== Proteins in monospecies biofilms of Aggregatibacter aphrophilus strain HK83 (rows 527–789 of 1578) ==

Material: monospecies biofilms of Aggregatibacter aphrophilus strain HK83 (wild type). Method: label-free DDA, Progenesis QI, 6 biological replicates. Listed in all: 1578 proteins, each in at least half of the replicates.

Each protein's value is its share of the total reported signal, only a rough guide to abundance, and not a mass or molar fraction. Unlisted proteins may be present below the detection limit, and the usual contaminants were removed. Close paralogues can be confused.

DOL88_06110, Uncharacterized protein [A0A3M6P4M2]  160 ppm
hyfA, Hydrogenase-4 component A [A0A336N5X6]  160 ppm
rlmB, 23S rRNA (guanosine-2'-O-)-methyltransferase RlmB [A0A336N7J3]  160 ppm
DOL88_05620, U32 family peptidase [A0A3M6P5P5]  160 ppm
DOL88_06890, Efflux RND transporter periplasmic adaptor subunit [A0A336N6N8]  160 ppm
pheS, Phenylalanine--tRNA ligase alpha subunit [A0A336N5A3]  160 ppm
rho, Transcription termination factor Rho [A0A0K1N0Q4]  160 ppm
ribE, Riboflavin synthase alpha chain [A0A336N980]  160 ppm
DOL88_05525, Sucrose-6-phosphate hydrolase [A0A3M6P605]  150 ppm
DOL88_01660, Uncharacterized protein [A0A3M6PJQ8]  150 ppm
secD, Protein translocase subunit SecD [A0A3M6P1T5]  150 ppm
yagU, Inner membrane protein yagU [A0A336NCU1]  150 ppm
pilE1, Pilin [A0A336N599]  150 ppm
hisS, Histidine--tRNA ligase [A0A336NGS6]  150 ppm
DOL88_10260, Cytochrome c nitrite reductase pentaheme subunit [A0A3M6NLT9]  150 ppm
purT, Formate-dependent phosphoribosylglycinamide formyltransferase [A0A3M6NID8]  150 ppm
menD, 2-succinyl-5-enolpyruvyl-6-hydroxy-3-cyclohexene-1-carboxylate synthase [A0A3M6PGL7]  150 ppm
DPV99_00330, Threonylcarbamoyl-AMP synthase [A0A369Z9X6]  150 ppm
asnC, Regulatory protein AsnC [A0A0K1N185]  150 ppm
DOL88_03625, Acetolactate synthase [A0A336N5Q2]  150 ppm
DOL88_02900, FAD-dependent oxidoreductase [A0A3M6PGR3]  150 ppm
glmU, Bifunctional protein GlmU [A0A3M6NIF3]  140 ppm
DPV99_08885, CDP-diacylglycerol--serine O-phosphatidyltransferase [A0A369ZA92]  140 ppm
gyrB, DNA gyrase subunit B [A0A3M6NR62]  140 ppm
DOL88_06495, Glycosyltransferase family 2 protein [A0A3M6P481]  140 ppm
DOL88_03945, Iron permease [A0A3M6PDL9]  140 ppm
DPV99_06570, DUF1523 family protein [A0A369ZBU3]  140 ppm
DOL88_10480, Type VI secretion system tip protein VgrG [A0A3M6NIH8]  140 ppm
dmlR, D-malate degradation protein R [A0A336N5D6]  140 ppm
DOL88_08080, Flavodoxin family protein [A0A448FBC9]  140 ppm
DOL88_11140, J domain-containing protein [A0A0K1N5Q2]  140 ppm
mukB, Chromosome partition protein MukB [A0A3M6PLC9]  140 ppm
nikA, Nickel ABC transporter, nickel/metallophore periplasmic binding protein [A0A336NB85]  140 ppm
metG, Methionine--tRNA ligase [A0A3S5ECW9]  140 ppm
DOL88_09855, Uncharacterized protein [A0A3M6NQW2]  140 ppm
aroK, Shikimate kinase [A0A0K1N1E4]  140 ppm
DOL88_10095, Threonine synthase [A0A3M6NM13]  140 ppm
def, Peptide deformylase [A0A0K1N176]  140 ppm
spkB, Pentapeptide repeat-containing protein [A0A0K1N0Q8]  140 ppm
DOL88_01065, Membrane-bound lytic murein transglycosylase A [A0A448FBK6]  140 ppm
ygiW, Uncharacterized conserved protein [A0A336N4Z4]  140 ppm
engB, Probable GTP-binding protein EngB [A0A0K1N158]  140 ppm
pepA, Probable cytosol aminopeptidase [A0A336N8M9]  140 ppm
msbA, ATP-dependent lipid A-core flippase [A0A336N734]  140 ppm
DOL88_02570, Rhodanese-like domain-containing protein [A0A3M6PFM0]  130 ppm
DOL88_02615, Glutathione S-transferase family protein [A0A3M6PGZ6]  130 ppm
fdx, 2Fe-2S ferredoxin [A0A0K1N5R8]  130 ppm
gpsA, Glycerol-3-phosphate dehydrogenase [A0A3M6NRM7]  130 ppm
hscA, Chaperone protein HscA homolog [A0A3M6P9K4]  130 ppm
hisA, 1-(5-phosphoribosyl)-5-[(5-phosphoribosylamino)methylideneamino] imidazole-4-carboxamide isomerase [A0A3M6NQV7]  130 ppm
htpG, Chaperone protein HtpG [A0A3M6P5M8]  130 ppm
DOL88_02310, Thiol:disulfide interchange protein [A0A448F6X7]  130 ppm
cmk, Cytidylate kinase [A0A3M6PLQ3]  130 ppm
DOL88_10440, Helix-turn-helix domain-containing protein [A0A336N6S8]  130 ppm
yhbJ, Nucleotide-binding protein NCTC5908_00509 [A0A336N552]  130 ppm
rhlB, ATP-dependent RNA helicase RhlB [A0A3M6P2C5]  130 ppm
DOL88_02635, Co-chaperone YbbN [A0A3M6PH13]  130 ppm
DOL88_08175, HAD family phosphatase [A0A3M6NSQ1]  130 ppm
NCTC5908_02283, Predicted transporter component [A0A336NHT4]  130 ppm
clpP, ATP-dependent Clp protease proteolytic subunit [A0A3M6P5R2]  130 ppm
DPV99_09815, Serine acetyltransferase [A0A369Z9T3]  130 ppm
prfA, Peptide chain release factor 1 [A0A3M6PNP2]  130 ppm
engD, Ribosome-binding ATPase YchF [A0A336NAS0]  130 ppm
argS, Arginine--tRNA ligase [A0A3S4QSV5]  130 ppm
rimP, Ribosome maturation factor RimP [A0A336N174]  130 ppm
DOL88_09920, Surface-adhesin protein [A0A3S4RGI3]  130 ppm
fadR, Fatty acid metabolism regulator protein [A0A336NGW4]  120 ppm
birA, Biotin--protein ligase [A0A336N4M6]  120 ppm
cydC, Thiol reductant ABC exporter subunit CydC [A0A336N9A1]  120 ppm
fmt, Methionyl-tRNA formyltransferase [A0A3M6PLH4]  120 ppm
treB_2, EIIBC-Tre [A0A336N9D1]  120 ppm
mnmA, tRNA-specific 2-thiouridylase MnmA [A0A3M6PH39]  120 ppm
yfgD, Arsenate reductase [A0A3S4TQG3]  120 ppm
DOL88_03990, Sel1 repeat family protein [A0A3M6PBU7]  120 ppm
DOL88_02160, NAD(P)H-dependent oxidoreductase [A0A3M6PJ52]  120 ppm
aroG, Phospho-2-dehydro-3-deoxyheptonate aldolase [A0A3S4U081]  120 ppm
DOL88_05065, ROK family transcriptional regulator [A0A3M6P6L6]  120 ppm
xthA, Exodeoxyribonuclease III [A0A0K1N3D9]  120 ppm
menC, o-succinylbenzoate synthase [A0A3M6NI95]  120 ppm
DOL88_00600, Acyl-CoA thioester hydrolase YciA [A0A3S4QCF5]  120 ppm
DOL88_06235, Oxaloacetate decarboxylase beta chain [A0A3S4Q5Y4]  120 ppm
dnaA, Chromosomal replication initiator protein DnaA [A0A369ZDA6]  120 ppm
mlaD, Outer membrane lipid asymmetry maintenance protein MlaD [A0A3M6PFY2]  120 ppm
nrdR, Transcriptional repressor NrdR [A0A0K1N4E9]  120 ppm
murC, UDP-N-acetylmuramate--L-alanine ligase [A0A369Z7C7]  120 ppm
DOL88_11010, Long-chain fatty acid--CoA ligase [A0A3M6NIB0]  120 ppm
DOL88_06380, TolC family protein [A0A3M6P4W5]  120 ppm
NCTC5908_02730, Uncharacterized protein conserved in bacteria [A0A336N9C7]  120 ppm
DOL88_02190, Transporter [A0A3S5ECS4]  120 ppm
DOL88_08420, Alkylhydroperoxidase AhpD family core domain [A0A0K1N002]  120 ppm
valS, Valine--tRNA ligase [A0A3M6NR94]  110 ppm
DOL88_01665, DUF1439 domain-containing protein [A0A448FB82]  110 ppm
focA, Formate channel 1 [A0A336NAN8]  110 ppm
ilvD, Dihydroxy-acid dehydratase [A0A336NDU5]  110 ppm
mpl, UDP-N-acetylmuramate--L-alanyl-gamma-D-glutamyl-meso-2,6-diaminoheptandioate ligase [A0A336NCL6]  110 ppm
DOL88_07820, Sulfate ABC transporter substrate-binding protein [A0A3M6NSK1]  110 ppm
DOL88_08545, ATP-dependent endonuclease [A0A3M6NRE6]  110 ppm
DOL88_09585, Uncharacterized protein [A0A3M6NQR0]  110 ppm
pdxY, Pyridoxal kinase PdxY [A0A0K1N448]  110 ppm
purR, HTH-type transcriptional repressor PurR [A0A369ZA01]  110 ppm
NCTC5908_02336, Uncharacterized protein [A0A336N8U5]  110 ppm
DOL88_03735, Carboxy terminal-processing peptidase [A0A336NA38]  110 ppm
DOL88_07655 [A0A3M6P1U9]  110 ppm
DOL88_05630, TonB-dependent siderophore receptor [A0A3M6P5N6]  110 ppm
der, GTPase Der [A0A336N369]  110 ppm
galK, Galactokinase [A0A3M6P785]  110 ppm
cysS, Cysteine--tRNA ligase [A0A336N5D7]  110 ppm
prfC, Peptide chain release factor 3 [A0A336N895]  110 ppm
eda, 2-dehydro-3-deoxy-phosphogluconate aldolase [A0A336NAX8]  110 ppm
exbD, Biopolymer transport protein ExbD [A0A336N7F0]  110 ppm
DOL88_08450, Probable Fe(2+)-trafficking protein [A0A3M6NRT0]  110 ppm
NCTC5908_01182, LemA family [A0A336N5T6]  100 ppm
DPV99_11480, Oligopeptidase A [A0A336N7M4]  100 ppm
nusB, Transcription antitermination protein NusB [A0A0K1N3J4]  100 ppm
iolC, 5-dehydro-2-deoxygluconokinase [A0A3M6P1Z4]  100 ppm
DOL88_10465, Alpha/beta hydrolase [A0A3M6NLX3]  100 ppm
DOL88_05295, Aspartate/glutamate racemase family protein [A0A3M6P6Q3]  100 ppm
DOL88_03465, Uncharacterized protein [A0A3M6PDM9]  100 ppm
DOL88_09385, Glyco_hydro_19_cat domain-containing protein [A0A336NBD1]  100 ppm
cdd, Cytidine deaminase [A0A3M6P6R4]  100 ppm
DPV99_08245, DUF416 family protein [A0A369Z6D0]  100 ppm
psd, Phosphatidylserine decarboxylase proenzyme [A0A336N788]  100 ppm
ribA, GTP cyclohydrolase-2 [A0A3M6NRW7]  100 ppm
DOL88_08880, PTS ascorbate-specific transporter subunit IIA [A0A3M6NR47]  100 ppm
metN, Methionine import ATP-binding protein MetN [A0A336N9Q8]  100 ppm
DOL88_04660, TbpB_B_D domain-containing protein [A0A3M6P889]  100 ppm
DOL88_03800, Tellurite resistance methyltransferase TehB [A0A3S4U071]  100 ppm
NCTC5908_02359, Uncharacterized conserved protein [A0A336N838]  100 ppm
rimO, Ribosomal protein S12 methylthiotransferase RimO [A0A369Z483]  99 ppm
hemN, Coproporphyrinogen-III oxidase [A0A336N6D3]  99 ppm
DOL88_11400, DUF4401 domain-containing protein [A0A3M6NGQ1]  99 ppm
DOL88_08735, Rhodanese-like domain-containing protein [A0A3M6NRI8]  99 ppm
murB, UDP-N-acetylenolpyruvoylglucosamine reductase [A0A3M6NR35]  99 ppm
DPV99_08835, Acetolactate synthase [A0A336N458]  98 ppm
DOL88_05520, Glutathione S-transferase [A0A3M6P5V5]  98 ppm
DOL88_00645, Acyl-[ACP]--phospholipid O-acyltransferase [A0A3M6PMD1]  97 ppm
DOL88_06440, Aminopeptidase N [A0A3S4TR02]  97 ppm
tgt, Queuine tRNA-ribosyltransferase [A0A336N282]  96 ppm
hycE, Hydrogenase large subunit [A0A3M6NS38]  96 ppm
DPV99_03320, Uncharacterized protein [A0A369ZBI5]  96 ppm
hisD, Histidinol dehydrogenase [A0A3M6NQV9]  95 ppm
lptD, LPS-assembly protein LptD [A0A336N9J3]  95 ppm
dapB, 4-hydroxy-tetrahydrodipicolinate reductase [A0A369ZAI8]  95 ppm
lptE, LPS-assembly lipoprotein LptE [A0A3M6NQZ4]  94 ppm
corA, Magnesium transport protein CorA [A0A448F8M4]  94 ppm
DPV99_09205, Cell division protein FtsX [A0A369Z9X9]  94 ppm
DOL88_00935, LPS assembly protein LptD [A0A3M6PLP1]  93 ppm
dcd, dCTP deaminase [A0A448FBC8]  93 ppm
degS, Outer membrane-stress sensor serine endopeptidase DegS [A0A3M6NSL9]  93 ppm
mgsA, Methylglyoxal synthase [A0A336N9Z1]  93 ppm
DOL88_02565, Putative glucose-6-phosphate 1-epimerase [A0A3M6PGZ8]  93 ppm
DOL88_10710, ATP-dependent protease [A0A3M6NIE1]  92 ppm
DOL88_03190, UDP-glucose 6-dehydrogenase [A0A336N2Q6]  92 ppm
rimM, Ribosome maturation factor RimM [A0A3M6PI22]  92 ppm
DOL88_00005, YadA_stalk domain-containing protein [A0A3M6PP27]  92 ppm
DOL88_04735, YicC family protein [A0A336N4W1]  92 ppm
nhaB, Na(+)/H(+) antiporter NhaB [A0A3S4TZK3]  92 ppm
DOL88_10380, 2-dehydro-3-deoxy-phosphogluconate aldolase [A0A3M6NLX8]  91 ppm
DOL88_09060, DNA starvation/stationary phase protection protein [A0A3M6NRA1]  91 ppm
tolQ, Tol-Pal system protein TolQ [A0A0K1N520]  90 ppm
DOL88_04730, Folate-binding protein [A0A336N3J4]  90 ppm
ribB, 3,4-dihydroxy-2-butanone 4-phosphate synthase [A0A3M6PH78]  89 ppm
infC, Translation initiation factor IF-3 [A0A336N7Z2]  88 ppm
trxB, Thioredoxin reductase [A0A369Z5N3]  88 ppm
DOL88_04115, PTS glucose transporter subunit IIBC [A0A3M6PC06]  88 ppm
DOL88_02925, Beta-ketoacyl-ACP synthase [A0A336NDS2]  88 ppm
gmk, Guanylate kinase [A0A3S4RJ25]  88 ppm
msrB, Multifunctional fusion protein [A0A3M6P2Q9]  87 ppm
DOL88_03315, Cupin domain-containing protein [A0A3M6PEI9]  87 ppm
purC, Phosphoribosylaminoimidazole-succinocarboxamide synthase [A0A0K1N303]  87 ppm
purD, Phosphoribosylamine--glycine ligase [A0A336N6G3]  87 ppm
DPV99_01330, Fructosamine kinase family protein [A0A369ZHP2]  86 ppm
DOL88_10215, PAAR domain-containing protein [A0A0K1N166]  85 ppm
cpdB_1, 2',3'-cyclic-nucleotide 2'-phosphodiesterase/3'-nucleotidase [A0A336N5V6]  85 ppm
obgE [A0A3M6NGT8]  84 ppm
asd, Aspartate-semialdehyde dehydrogenase [A0A0K1N063]  84 ppm
DOL88_03350, Guanosine-3',5'-bis(Diphosphate) 3'-diphosphatase [A0A3M6PEG7]  84 ppm
DOL88_00255, UPF0283 membrane protein DOL88_00255 [A0A3M6PQW4]  83 ppm
rpsN, 30S ribosomal protein S14 [A0A0K1N1B4]  83 ppm
infA, Translation initiation factor IF-1 [A0A3M6P567]  83 ppm
lolD, Lipoprotein-releasing system ATP-binding protein LolD [A0A0K1N6I3]  83 ppm
DOL88_02045, Uncharacterized protein [A0A3M6PGV8]  82 ppm
DOL88_10290, DsbE family thiol:disulfide interchange protein [A0A3M6NLU0]  82 ppm
fabH, 3-oxoacyl-[acyl-carrier-protein] synthase 3 [A0A3S4Q061]  82 ppm
DOL88_03710, DUF3800 domain-containing protein [A0A3M6PFI5]  81 ppm
DOL88_03565, TonB-dependent siderophore receptor [A0A3M6PDQ7]  81 ppm
rpoE, RNA polymerase sigma factor [A0A336N8L7]  80 ppm
DOL88_04620, Uncharacterized protein [A0A3M6P7H1]  80 ppm
ybaB, Nucleoid-associated protein DOL88_00550 [A0A0K1N5X7]  80 ppm
DOL88_01860, O-phosphoserine phosphohydrolase [A0A3M6PGQ6]  80 ppm
fis, DNA-binding protein Fis [A0A0K1MZM0]  79 ppm
lpxD, UDP-3-O-acylglucosamine N-acyltransferase [A0A336N798]  79 ppm
lolB, Outer-membrane lipoprotein LolB [A0A336NCA2]  78 ppm
DOL88_02340, Uncharacterized protein [A0A3M6PGC8]  78 ppm
lptF, Lipopolysaccharide export system permease protein LptF [A0A336NC93]  78 ppm
DOL88_02150, Flavodoxin family protein [A0A3M6PGZ5]  78 ppm
hisE, Histidine biosynthesis bifunctional protein HisIE [A0A336N4L6]  78 ppm
DOL88_06295, Hydrogenase (acceptor) [A0A3M6P4Q7]  78 ppm
mnmE, tRNA modification GTPase MnmE [A0A3M6NIB6]  78 ppm
napA, Periplasmic nitrate reductase [A0A3M6NR29]  77 ppm
DPV99_08345, Phosphofructokinase [A0A369Z6C6]  77 ppm
malE_1, Maltodextrin-binding protein [A0A336N780]  77 ppm
DOL88_00785, Adhesin [A0A3M6PNT1]  77 ppm
DOL88_02110, Xaa-Pro aminopeptidase [A0A336N9A6]  76 ppm
DOL88_09025, Cytosine-specific methyltransferase [A0A3M6NR77]  75 ppm
DOL88_10690, DUF4384 domain-containing protein [A0A336N5P8]  75 ppm
DOL88_10020, DNA-binding protein [A0A3M6NM02]  75 ppm
DOL88_04900, Antibiotic biosynthesis monooxygenase [A0A3M6P7W9]  75 ppm
DOL88_02175, YggT family protein [A0A336N6Z1]  75 ppm
cysJ, Sulfite reductase [A0A3M6P2A5]  75 ppm
DOL88_03425, DNA-binding transcriptional regulator OxyR [A0A3M6PFD9]  75 ppm
parC, DNA topoisomerase 4 subunit A [A0A3M6NRC1]  75 ppm
ybbJ, Inner membrane protein ybbJ [A0A336N1J9]  75 ppm
DOL88_09850, Uncharacterized protein [A0A3M6NQW0]  75 ppm
DOL88_03385, Site-specific DNA-methyltransferase (adenine-specific) [A0A3M6PFJ8]  75 ppm
DOL88_07965, PTS ascorbate transporter subunit IIC [A0A369ZBR6]  75 ppm
DOL88_07125, Nitrogen regulatory protein P-II [A0A336N4V4]  74 ppm
modA, Molybdate-binding periplasmic protein [A0A336N1D6]  74 ppm
DOL88_07055, Alpha/beta fold hydrolase [A0A336N3T7]  74 ppm
DOL88_00590, Lytic murein transglycosylase [A0A336N2P2]  74 ppm
DOL88_00100, Uncharacterized protein [A0A3M6PR24]  74 ppm
DOL88_10955, Cold-shock protein [A0A0K1N260]  73 ppm
DOL88_09275, DUF2322 family protein [A0A3M6NR20]  73 ppm
map, Methionine aminopeptidase [A0A3M6PD05]  73 ppm
DOL88_00445, Glycosyltransferase family 8 protein [A0A3M6PMB5]  73 ppm
DOL88_07160, CRISPR-associated helicase/endonuclease Cas3 [A0A3M6P213]  72 ppm
prmA, Ribosomal protein L11 methyltransferase [A0A3M6P277]  72 ppm
dxs, 1-deoxy-D-xylulose-5-phosphate synthase [A0A336N9L7]  72 ppm
DOL88_03085, Cytidine deaminase [A0A3M6PEI8]  72 ppm
DOL88_03815, Pseudouridine synthase [A0A336NG35]  72 ppm
cysW_1, Sulfate transport system permease protein CysW [A0A336N1R2]  72 ppm
oadG, Probable oxaloacetate decarboxylase gamma chain [A0A3M6P4M4]  71 ppm
atpB, ATP synthase subunit a [A0A3M6NRI9]  71 ppm
dnaJ, Chaperone protein DnaJ [A0A3S5ECW0]  70 ppm
pflA, Pyruvate formate-lyase-activating enzyme [A0A336N6A4]  70 ppm
DOL88_05285, DUF1176 domain-containing protein [A0A3M6P6M1]  70 ppm
NCTC5908_00948, Bifunctional phosphatase/peptidyl-prolyl cis-trans isomerase [A0A336N7U5]  70 ppm
ggt, Gamma-glutamyltransferase [A0A3M6P6V6]  70 ppm
fdoH_1, Formate dehydrogenase iron-sulfur subunit [A0A336N242]  70 ppm
alr, Alanine racemase [A0A3M6PM82]  70 ppm
NCTC5908_02078, Competence protein ComA [A0A336N7C0]  70 ppm
DOL88_04495, Transmembrane protein [A0A336N9T4]  69 ppm
DOL88_08835, Carboxymuconolactone decarboxylase family protein [A0A3M6NRA4]  69 ppm
DOL88_11405, MFS transporter [A0A3M6NGR9]  69 ppm
DOL88_07780, Uncharacterized protein [A0A3M6P1T0]  69 ppm
DOL88_08970, GrxA family glutaredoxin [A0A0K1N5I8]  69 ppm
DPV99_05860, Signal peptidase I [A0A369ZCX5]  69 ppm
DOL88_05515, Aminoimidazole riboside kinase [A0A3M6P620]  68 ppm
DOL88_06255, Uncharacterized protein [A0A3M6P4U7]  68 ppm
DPV99_11585, ABC transporter permease [A0A369Z3U1]  68 ppm
DOL88_09205, DotU family type IV/VI secretion system protein [A0A3M6NR51]  68 ppm
lldD, L-lactate dehydrogenase [A0A3M6NR28]  68 ppm
DOL88_10560, Metalloprotease TldD [A0A3M6NII5]  68 ppm
asnA, Aspartate--ammonia ligase [A0A3M6PJI5]  68 ppm
NCTC5908_00519, Transcriptional regulator BolA [A0A336N565]  67 ppm
yddA_1, CDS102 [A0A336N3Z5]  67 ppm
DOL88_04000, XRE family transcriptional regulator [A0A3M6PDM8]  66 ppm
DOL88_01520, Autotransporter outer membrane beta-barrel domain-containing protein [A0A3M6PK97]  66 ppm
argR, Arginine repressor [A0A336N5F7]  66 ppm
DOL88_00845, Hydrogenase nickel incorporation protein HypB [A0A3M6PM65]  66 ppm
hpt, Hypoxanthine phosphoribosyltransferase [A0A448FBL4]  66 ppm
DOL88_08365, Glycosyltransferase [A0A3M6NRY1]  66 ppm
queA, S-adenosylmethionine:tRNA ribosyltransferase-isomerase [A0A3S4Q6K5]  66 ppm